Title: Aspartate decarboxylase AsdA (BT_0735), Bacteroides thetaiotaomicron

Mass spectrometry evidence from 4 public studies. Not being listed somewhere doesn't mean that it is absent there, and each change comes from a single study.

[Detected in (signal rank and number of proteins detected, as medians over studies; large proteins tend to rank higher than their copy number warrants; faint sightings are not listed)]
cultured cells (Bacteroides thetaiotaomicron with Agathobacter rectalis) — no. 260 of 2000 (1 study)
cultured cells — no. 280 of 1900 (4 studies, 160 to 600)

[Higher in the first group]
BT1221 (G6PDH) deletion vs wild type — whole cells of Bacteroides thetaiotaomicron VPI-5482 — 11x (n=6)
rokA (glucokinase) deletion vs wild type — whole cells of Bacteroides thetaiotaomicron VPI-5482 — 9.2x (n=5)
rokA deletion in ppGpp0 background vs ppGpp0 alone — whole cells of Bacteroides thetaiotaomicron VPI-5482 — 4.7x (n=6)

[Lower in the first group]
ppGpp0 in rokA deletion vs rokA deletion alone — whole cells of Bacteroides thetaiotaomicron VPI-5482 — 2.6x (n=5)